Protein composition of the low-speed debris fraction of Synechocystis sp. PCC 6803 grown without NaCl (1 to 202 of 1416)

After Synechocystis sp. PCC 6803 cells were broken with glass beads, a yellowish-brown pellet was collected by low-speed centrifugation. This pellet contains cell envelope material and unbroken fragments and is usually discarded. Debris from replicate cultures was pooled and the pool was measured repeatedly, so variation reflects the measurement rather than independent cultures.

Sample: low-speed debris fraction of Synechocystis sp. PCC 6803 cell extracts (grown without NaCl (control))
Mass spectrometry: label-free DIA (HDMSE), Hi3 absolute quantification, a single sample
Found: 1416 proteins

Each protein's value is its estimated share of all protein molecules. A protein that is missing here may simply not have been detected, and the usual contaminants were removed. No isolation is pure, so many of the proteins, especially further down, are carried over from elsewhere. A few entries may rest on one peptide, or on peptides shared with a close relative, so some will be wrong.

{"rank": 1, "gene": "cpcA", "description": "C-phycocyanin alpha subunit", "share (ppm)": 28000}
{"rank": 2, "gene": "cpcC1", "description": "Phycobilisome 32.1 kDa linker polypeptide, phycocyanin-associated, rod 1", "share (ppm)": 22000}
{"rank": 3, "gene": "slr1841", "description": "Slr1841 protein", "share (ppm)": 18000}
{"rank": 4, "gene": "apcE", "description": "Phycobiliprotein ApcE", "share (ppm)": 18000}
{"rank": 5, "gene": "tuf", "description": "Elongation factor Tu", "share (ppm)": 15000}
{"rank": 6, "gene": "sll1338", "description": "Sll1338 protein", "share (ppm)": 15000}
{"rank": 7, "gene": "apcB", "description": "Allophycocyanin beta chain", "share (ppm)": 15000}
{"rank": 8, "gene": "cpcB", "description": "C-phycocyanin beta subunit", "share (ppm)": 13000}
{"rank": 9, "gene": "slr1908", "description": "Slr1908 protein", "share (ppm)": 12000}
{"rank": 10, "gene": "slr0447", "description": "Negative aliphatic amidase regulator", "share (ppm)": 11000}
{"rank": 11, "gene": "slr1506", "description": "Slr1506 protein", "share (ppm)": 10000}
{"rank": 12, "gene": "cpcC2", "description": "Phycobilisome 32.1 kDa linker polypeptide, phycocyanin-associated, rod 2", "share (ppm)": 9600}
{"rank": 13, "gene": "cbbS", "description": "Ribulose bisphosphate carboxylase small subunit", "share (ppm)": 8100}
{"rank": 14, "gene": "slr1963", "description": "Orange carotenoid-binding protein", "share (ppm)": 7900}
{"rank": 15, "gene": "ccmM", "description": "Carboxysome assembly protein CcmM", "share (ppm)": 7600}
{"rank": 16, "gene": "apcA", "description": "Allophycocyanin alpha chain", "share (ppm)": 7300}
{"rank": 17, "gene": "cpcG", "description": "Phycobilisome rod-core linker polypeptide CpcG", "share (ppm)": 7100}
{"rank": 18, "gene": "psaD", "description": "Photosystem I reaction center subunit II", "share (ppm)": 7000}
{"rank": 19, "gene": "atpD", "description": "ATP synthase subunit beta", "share (ppm)": 6700}
{"rank": 20, "gene": "cbbL", "description": "Ribulose bisphosphate carboxylase large chain", "share (ppm)": 6300}
{"rank": 21, "gene": "petH", "description": "Ferredoxin--NADP reductase", "share (ppm)": 6100}
{"rank": 22, "gene": "gap2", "description": "Glyceraldehyde-3-phosphate dehydrogenase 2", "share (ppm)": 5900}
{"rank": 23, "gene": "ccmK2", "description": "Carboxysome shell protein CcmK2", "share (ppm)": 5800}
{"rank": 24, "gene": "slr0244", "description": "Slr0244 protein", "share (ppm)": 5500}
{"rank": 25, "gene": "rpoC1", "description": "DNA-directed RNA polymerase subunit gamma", "share (ppm)": 5300}
{"rank": 26, "gene": "nrtA", "description": "Nitrate/nitrite binding protein NrtA", "share (ppm)": 5100}
{"rank": 27, "gene": "psaF", "description": "Photosystem I reaction center subunit III", "share (ppm)": 5000}
{"rank": 28, "gene": "atpA", "description": "ATP synthase subunit alpha", "share (ppm)": 4900}
{"rank": 29, "gene": "slr2094", "description": "D-fructose 1,6-bisphosphatase class 2/sedoheptulose 1,7-bisphosphatase", "share (ppm)": 4800}
{"rank": 30, "gene": "fusA", "description": "Elongation factor G 1", "share (ppm)": 4800}
{"rank": 31, "gene": "psaA", "description": "Photosystem I P700 chlorophyll a apoprotein A1", "share (ppm)": 4600}
{"rank": 32, "gene": "psaL", "description": "Photosystem I reaction center subunit XI", "share (ppm)": 4500}
{"rank": 33, "gene": "slr0431", "description": "Slr0431 protein", "share (ppm)": 4400}
{"rank": 34, "gene": "slr1277", "description": "General secretion pathway protein D", "share (ppm)": 4300}
{"rank": 35, "gene": "ccmK1", "description": "Carboxysome shell protein CcmK1", "share (ppm)": 4300}
{"rank": 36, "gene": "sll1130", "description": "Sll1130 protein", "share (ppm)": 4200}
{"rank": 37, "gene": "slr0483", "description": "Slr0483 protein", "share (ppm)": 4100}
{"rank": 38, "gene": "psbB", "description": "Photosystem II CP47 reaction center protein", "share (ppm)": 4000}
{"rank": 39, "gene": "sll1762", "description": "Sll1762 protein", "share (ppm)": 3900}
{"rank": 40, "gene": "prk", "description": "Phosphoribulokinase", "share (ppm)": 3700}
{"rank": 41, "gene": "fbaA", "description": "Fructose-bisphosphate aldolase class 2", "share (ppm)": 3700}
{"rank": 42, "gene": "hpf", "description": "Ribosome hibernation promotion factor", "share (ppm)": 3600}
{"rank": 43, "gene": "sll0822", "description": "Sll0822 protein", "share (ppm)": 3600}
{"rank": 44, "gene": "slr1198", "description": "Rehydrin", "share (ppm)": 3600}
{"rank": 45, "gene": "sll1106", "description": "Sll1106 protein", "share (ppm)": 3500}
{"rank": 46, "gene": "psbC", "description": "Photosystem II CP43 reaction center protein", "share (ppm)": 3400}
{"rank": 47, "gene": "psaB", "description": "Photosystem I P700 chlorophyll a apoprotein A2", "share (ppm)": 3400}
{"rank": 48, "gene": "cpcD", "description": "Phycobilisome 8.9 kDa linker polypeptide, phycocyanin-associated, rod", "share (ppm)": 3400}
{"rank": 49, "gene": "slr1270", "description": "Slr1270 protein", "share (ppm)": 3400}
{"rank": 50, "gene": "sll1307", "description": "Sll1307 protein", "share (ppm)": 3200}
{"rank": 51, "gene": "groEL1", "description": "Chaperonin GroEL 1", "share (ppm)": 3200}
{"rank": 52, "gene": "psbE", "description": "Cytochrome b559 subunit alpha", "share (ppm)": 3200}
{"rank": 53, "gene": "apcD", "description": "Allophycocyanin subunit alpha-B", "share (ppm)": 3100}
{"rank": 54, "gene": "psbA2", "description": "Photosystem II protein D1 2", "share (ppm)": 3100}
{"rank": 55, "gene": "psbO", "description": "Photosystem II extrinsic protein O", "share (ppm)": 3000}
{"rank": 56, "gene": "sll0359", "description": "Sll0359 protein", "share (ppm)": 3000}
{"rank": 57, "gene": "psbD", "description": "Photosystem II D2 protein", "share (ppm)": 3000}
{"rank": 58, "gene": "serA", "description": "D-3-phosphoglycerate dehydrogenase", "share (ppm)": 3000}
{"rank": 59, "gene": "glnB", "description": "Nitrogen regulatory protein P-II", "share (ppm)": 2900}
{"rank": 60, "gene": "psbQ", "description": "CyanoQ", "share (ppm)": 2900}
{"rank": 61, "gene": "slr1160", "description": "Slr1160 protein", "share (ppm)": 2900}
{"rank": 62, "gene": "sll1841", "description": "Dihydrolipoamide acetyltransferase component of pyruvate dehydrogenase complex (EC 2.3.1.-)", "share (ppm)": 2900}
{"rank": 63, "gene": "psaE", "description": "Photosystem I reaction center subunit IV", "share (ppm)": 2900}
{"rank": 64, "gene": "argG", "description": "Argininosuccinate synthase", "share (ppm)": 2900}
{"rank": 65, "gene": "apcF", "description": "Allophycocyanin subunit beta-18", "share (ppm)": 2900}
{"rank": 66, "gene": "slr0288", "description": "Glutamate--ammonia ligase", "share (ppm)": 2800}
{"rank": 67, "gene": "cpcL", "description": "Photosystem I-associated linker protein CpcL", "share (ppm)": 2700}
{"rank": 68, "gene": "serS", "description": "Serine--tRNA ligase", "share (ppm)": 2600}
{"rank": 69, "gene": "clpR", "description": "Putative ATP-dependent Clp protease proteolytic subunit-like", "share (ppm)": 2600}
{"rank": 70, "gene": "rplK", "description": "Large ribosomal subunit protein uL11", "share (ppm)": 2600}
{"rank": 71, "gene": "dnaK2", "description": "Chaperone protein DnaK2", "share (ppm)": 2500}
{"rank": 72, "gene": "sll1665", "description": "Sll1665 protein", "share (ppm)": 2500}
{"rank": 73, "gene": "rpsB", "description": "Small ribosomal subunit protein uS2", "share (ppm)": 2500}
{"rank": 74, "gene": "pgk", "description": "Phosphoglycerate kinase", "share (ppm)": 2500}
{"rank": 75, "gene": "slr0151", "description": "Slr0151 protein", "share (ppm)": 2400}
{"rank": 76, "gene": "slr1744", "description": "N-acetylmuramoyl-L-alanine amidase", "share (ppm)": 2400}
{"rank": 77, "gene": "sll1070", "description": "Transketolase (EC 2.2.1.1)", "share (ppm)": 2400}
{"rank": 78, "gene": "sll1536", "description": "Molybdopterin biosynthesis MoeB protein", "share (ppm)": 2400}
{"rank": 79, "gene": "groEL2", "description": "Chaperonin GroEL 2", "share (ppm)": 2400}
{"rank": 80, "gene": "sll1306", "description": "Sll1306 protein", "share (ppm)": 2400}
{"rank": 81, "gene": "slr1128", "description": "Uncharacterized protein slr1128", "share (ppm)": 2300}
{"rank": 82, "gene": "slr0420", "description": "Slr0420 protein", "share (ppm)": 2300}
{"rank": 83, "gene": "psaC", "description": "Photosystem I iron-sulfur center", "share (ppm)": 2300}
{"rank": 84, "gene": "lexA", "description": "Transcription regulator LexA", "share (ppm)": 2300}
{"rank": 85, "gene": "chlP", "description": "Geranylgeranyl diphosphate reductase", "share (ppm)": 2300}
{"rank": 86, "gene": "atpH", "description": "ATP synthase subunit delta", "share (ppm)": 2200}
{"rank": 87, "gene": "rpoA", "description": "DNA-directed RNA polymerase subunit alpha", "share (ppm)": 2200}
{"rank": 88, "gene": "ilvC", "description": "Ketol-acid reductoisomerase (NADP(+))", "share (ppm)": 2200}
{"rank": 89, "gene": "slr1227", "description": "Chloroplast import-associated channel IAP75", "share (ppm)": 2100}
{"rank": 90, "gene": "sll1837", "description": "Sll1837 protein", "share (ppm)": 2100}
{"rank": 91, "gene": "rpsC", "description": "Small ribosomal subunit protein uS3", "share (ppm)": 2100}
{"rank": 92, "gene": "rps1A", "description": "Small ribosomal subunit protein bS1A", "share (ppm)": 2000}
{"rank": 93, "gene": "ftsH4", "description": "ATP-dependent zinc metalloprotease FtsH 4", "share (ppm)": 2000}
{"rank": 94, "gene": "slr1272", "description": "Slr1272 protein", "share (ppm)": 2000}
{"rank": 95, "gene": "sll0041", "description": "Putative methyl-accepting chemotaxis protein sll0041", "share (ppm)": 1900}
{"rank": 96, "gene": "ssl2874", "description": "Putative regulatory protein ssl2874", "share (ppm)": 1900}
{"rank": 97, "gene": "petA", "description": "Cytochrome f", "share (ppm)": 1900}
{"rank": 98, "gene": "asd", "description": "Aspartate-semialdehyde dehydrogenase", "share (ppm)": 1900}
{"rank": 99, "gene": "pheT", "description": "Phenylalanine--tRNA ligase beta subunit", "share (ppm)": 1900}
{"rank": 100, "gene": "sll0755", "description": "Putative peroxiredoxin sll0755", "share (ppm)": 1900}
{"rank": 101, "gene": "slr1934", "description": "Pyruvate dehydrogenase E1 component subunit alpha (EC 1.2.4.1)", "share (ppm)": 1900}
{"rank": 102, "gene": "slr1055", "description": "Mg-chelatase subunit ChlH", "share (ppm)": 1900}
{"rank": 103, "gene": "por", "description": "Light-dependent protochlorophyllide reductase", "share (ppm)": 1900}
{"rank": 104, "gene": "rpsJ", "description": "Small ribosomal subunit protein uS10", "share (ppm)": 1900}
{"rank": 105, "gene": "slr1020", "description": "Sulfolipid biosynthesis protein SqdB", "share (ppm)": 1900}
{"rank": 106, "gene": "sll0020", "description": "ATP-dependent Clp protease regulatory subunit", "share (ppm)": 1900}
{"rank": 107, "gene": "fabI", "description": "Enoyl-[acyl-carrier-protein] reductase [NADH] FabI", "share (ppm)": 1800}
{"rank": 108, "gene": "rpoB", "description": "DNA-directed RNA polymerase subunit beta", "share (ppm)": 1800}
{"rank": 109, "gene": "sll1181", "description": "HlyD family of secretion proteins", "share (ppm)": 1800}
{"rank": 110, "gene": "sll1621", "description": "Peroxiredoxin sll1621", "share (ppm)": 1800}
{"rank": 111, "gene": "rplF", "description": "Large ribosomal subunit protein uL6", "share (ppm)": 1800}
{"rank": 112, "gene": "trxA", "description": "Thioredoxin", "share (ppm)": 1800}
{"rank": 113, "gene": "tsf", "description": "Elongation factor Ts", "share (ppm)": 1800}
{"rank": 114, "gene": "slr0559", "description": "Periplasmic binding protein of ABC transporter for natural amino acids", "share (ppm)": 1800}
{"rank": 115, "gene": "rpsK", "description": "Small ribosomal subunit protein uS11", "share (ppm)": 1800}
{"rank": 116, "gene": "tal", "description": "Transaldolase", "share (ppm)": 1800}
{"rank": 117, "gene": "sll1873", "description": "Sll1873 protein", "share (ppm)": 1700}
{"rank": 118, "gene": "clpP3", "description": "Probable ATP-dependent Clp protease proteolytic subunit 3", "share (ppm)": 1700}
{"rank": 119, "gene": "atpG", "description": "ATP synthase gamma chain", "share (ppm)": 1700}
{"rank": 120, "gene": "rpsE", "description": "Small ribosomal subunit protein uS5", "share (ppm)": 1700}
{"rank": 121, "gene": "slr0552", "description": "Slr0552 protein", "share (ppm)": 1700}
{"rank": 122, "gene": "sll1721", "description": "Pyruvate dehydrogenase E1 component subunit beta (EC 1.2.4.1)", "share (ppm)": 1700}
{"rank": 123, "gene": "rplB", "description": "Large ribosomal subunit protein uL2", "share (ppm)": 1700}
{"rank": 124, "gene": "sll1358", "description": "Sll1358 protein", "share (ppm)": 1700}
{"rank": 125, "gene": "slr0670", "description": "Slr0670 protein", "share (ppm)": 1600}
{"rank": 126, "gene": "rplE", "description": "Large ribosomal subunit protein uL5", "share (ppm)": 1600}
{"rank": 127, "gene": "slr0147", "description": "Slr0147 protein", "share (ppm)": 1600}
{"rank": 128, "gene": "sll0726", "description": "Phosphoglucomutase", "share (ppm)": 1600}
{"rank": 129, "gene": "psb27", "description": "Photosystem II lipoprotein Psb27", "share (ppm)": 1600}
{"rank": 130, "gene": "ftsH3", "description": "ATP-dependent zinc metalloprotease FtsH 3", "share (ppm)": 1500}
{"rank": 131, "gene": "slr0947", "description": "OmpR subfamily", "share (ppm)": 1500}
{"rank": 132, "gene": "slr2088", "description": "Acetolactate synthase (EC 2.2.1.6)", "share (ppm)": 1500}
{"rank": 133, "gene": "ccmK4", "description": "Carboxysome shell protein CcmK4", "share (ppm)": 1500}
{"rank": 134, "gene": "rplL", "description": "Large ribosomal subunit protein bL12", "share (ppm)": 1500}
{"rank": 135, "gene": "flpA", "description": "Protein FLAP1 homolog A", "share (ppm)": 1500}
{"rank": 136, "gene": "hemF", "description": "Oxygen-dependent coproporphyrinogen-III oxidase", "share (ppm)": 1500}
{"rank": 137, "gene": "sir", "description": "Sulfite reductase [ferredoxin]", "share (ppm)": 1400}
{"rank": 138, "gene": "opcA", "description": "Putative OxPP cycle protein OpcA", "share (ppm)": 1400}
{"rank": 139, "gene": "slr1406", "description": "Slr1406 protein", "share (ppm)": 1400}
{"rank": 140, "gene": "sll1694", "description": "General secretion pathway protein G", "share (ppm)": 1400}
{"rank": 141, "gene": "rplA", "description": "Large ribosomal subunit protein uL1", "share (ppm)": 1400}
{"rank": 142, "gene": "sll1533", "description": "Twitching mobility protein", "share (ppm)": 1400}
{"rank": 143, "gene": "slr2024", "description": "CheY subfamily", "share (ppm)": 1400}
{"rank": 144, "gene": "sll0180", "description": "Sll0180 protein", "share (ppm)": 1400}
{"rank": 145, "gene": "gnd", "description": "6-phosphogluconate dehydrogenase, decarboxylating", "share (ppm)": 1400}
{"rank": 146, "gene": "pnp", "description": "Polyribonucleotide nucleotidyltransferase", "share (ppm)": 1400}
{"rank": 147, "gene": "sll0470", "description": "Sll0470 protein", "share (ppm)": 1400}
{"rank": 148, "gene": "slr0743", "description": "Transcription termination/antitermination protein NusA", "share (ppm)": 1400}
{"rank": 149, "gene": "sll0529", "description": "Sll0529 protein", "share (ppm)": 1300}
{"rank": 150, "gene": "sll1294", "description": "PilJ protein", "share (ppm)": 1300}
{"rank": 151, "gene": "leuC", "description": "3-isopropylmalate dehydratase large subunit", "share (ppm)": 1300}
{"rank": 152, "gene": "purH", "description": "Bifunctional purine biosynthesis protein PurH", "share (ppm)": 1300}
{"rank": 153, "gene": "petB", "description": "Cytochrome b6", "share (ppm)": 1300}
{"rank": 154, "gene": "gatA", "description": "Glutamyl-tRNA(Gln) amidotransferase subunit A", "share (ppm)": 1300}
{"rank": 155, "gene": "rplW", "description": "Large ribosomal subunit protein uL23", "share (ppm)": 1300}
{"rank": 156, "gene": "vipp1", "description": "Membrane-associated protein Vipp1", "share (ppm)": 1200}
{"rank": 157, "gene": "sll0224", "description": "Sll0224 protein", "share (ppm)": 1200}
{"rank": 158, "gene": "sll0319", "description": "Sll0319 protein", "share (ppm)": 1200}
{"rank": 159, "gene": "rpsG", "description": "Small ribosomal subunit protein uS7", "share (ppm)": 1200}
{"rank": 160, "gene": "sll0108", "description": "Putative ammonium transporter sll0108", "share (ppm)": 1200}
{"rank": 161, "gene": "sll1218", "description": "Ycf39 protein", "share (ppm)": 1200}
{"rank": 162, "gene": "glyA", "description": "Serine hydroxymethyltransferase", "share (ppm)": 1200}
{"rank": 163, "gene": "slr1590", "description": "Slr1590 protein", "share (ppm)": 1200}
{"rank": 164, "gene": "atpF2", "description": "ATP synthase subunit b'", "share (ppm)": 1200}
{"rank": 165, "gene": "slr0161", "description": "Twitching motility protein", "share (ppm)": 1200}
{"rank": 166, "gene": "secA", "description": "Protein translocase subunit SecA", "share (ppm)": 1200}
{"rank": 167, "gene": "rpoC2", "description": "DNA-directed RNA polymerase subunit beta'", "share (ppm)": 1200}
{"rank": 168, "gene": "chlI", "description": "Magnesium-chelatase subunit ChlI", "share (ppm)": 1200}
{"rank": 169, "gene": "slr0039", "description": "Uncharacterized protein slr0039", "share (ppm)": 1200}
{"rank": 170, "gene": "acsF1", "description": "Magnesium-protoporphyrin IX monomethyl ester [oxidative] cyclase 1", "share (ppm)": 1200}
{"rank": 171, "gene": "argZ", "description": "Bifunctional arginine dihydrolase/ornithine cyclodeaminase ArgZ", "share (ppm)": 1200}
{"rank": 172, "gene": "psbU", "description": "Photosystem II extrinsic protein U", "share (ppm)": 1200}
{"rank": 173, "gene": "pbsA1", "description": "Heme oxygenase 1", "share (ppm)": 1200}
{"rank": 174, "gene": "purA", "description": "Adenylosuccinate synthetase", "share (ppm)": 1100}
{"rank": 175, "gene": "guaA", "description": "GMP synthase [glutamine-hydrolyzing]", "share (ppm)": 1100}
{"rank": 176, "gene": "cphA", "description": "Cyanophycin synthetase", "share (ppm)": 1100}
{"rank": 177, "gene": "glnA", "description": "Glutamine synthetase", "share (ppm)": 1100}
{"rank": 178, "gene": "leuS", "description": "Leucine--tRNA ligase", "share (ppm)": 1100}
{"rank": 179, "gene": "hup", "description": "DNA-binding protein HU", "share (ppm)": 1100}
{"rank": 180, "gene": "ftsH2", "description": "ATP-dependent zinc metalloprotease FtsH 2", "share (ppm)": 1100}
{"rank": 181, "gene": "psbV", "description": "Photosystem II extrinsic protein V", "share (ppm)": 1100}
{"rank": 182, "gene": "sll1654", "description": "Universal stress protein Sll1654", "share (ppm)": 1100}
{"rank": 183, "gene": "gatB", "description": "Aspartyl/glutamyl-tRNA(Asn/Gln) amidotransferase subunit B", "share (ppm)": 1100}
{"rank": 184, "gene": "pgl", "description": "6-phosphogluconolactonase", "share (ppm)": 1100}
{"rank": 185, "gene": "sll1949", "description": "Sll1949 protein", "share (ppm)": 1100}
{"rank": 186, "gene": "sll0272", "description": "Sll0272 protein", "share (ppm)": 1100}
{"rank": 187, "gene": "ftsZ", "description": "Cell division protein FtsZ", "share (ppm)": 1100}
{"rank": 188, "gene": "ccaA", "description": "Carbonic anhydrase", "share (ppm)": 1100}
{"rank": 189, "gene": "slr0006", "description": "Slr0006 protein", "share (ppm)": 1100}
{"rank": 190, "gene": "slr1276", "description": "Slr1276 protein", "share (ppm)": 1100}
{"rank": 191, "gene": "trpA", "description": "Tryptophan synthase alpha chain", "share (ppm)": 1100}
{"rank": 192, "gene": "sll0430", "description": "Chaperone protein HtpG", "share (ppm)": 1100}
{"rank": 193, "gene": "psbP", "description": "CyanoP", "share (ppm)": 1100}
{"rank": 194, "gene": "ispG", "description": "4-hydroxy-3-methylbut-2-en-1-yl diphosphate synthase (ferredoxin)", "share (ppm)": 1100}
{"rank": 195, "gene": "petD", "description": "Cytochrome b6-f complex subunit 4", "share (ppm)": 1100}
{"rank": 196, "gene": "slr0695", "description": "Slr0695 protein", "share (ppm)": 1100}
{"rank": 197, "gene": "slr0013", "description": "Slr0013 protein", "share (ppm)": 1100}
{"rank": 198, "gene": "infB", "description": "Translation initiation factor IF-2", "share (ppm)": 1100}
{"rank": 199, "gene": "dapB", "description": "4-hydroxy-tetrahydrodipicolinate reductase", "share (ppm)": 1100}
{"rank": 200, "gene": "pyk2", "description": "Pyruvate kinase 2", "share (ppm)": 1100}
{"rank": 201, "gene": "sll1561", "description": "Delta-1-pyrroline-5-carboxylate dehydrogenase", "share (ppm)": 1100}
{"rank": 202, "gene": "slr1196", "description": "Slr1196 protein", "share (ppm)": 1100}

Besides phycobilisome and photosystem proteins carried over with thylakoid fragments, envelope-associated proteins rank high, including Slr1841 and Slr1908, as well as the secretin-like general secretion pathway protein D. This is a crude fraction rather than a purified outer membrane.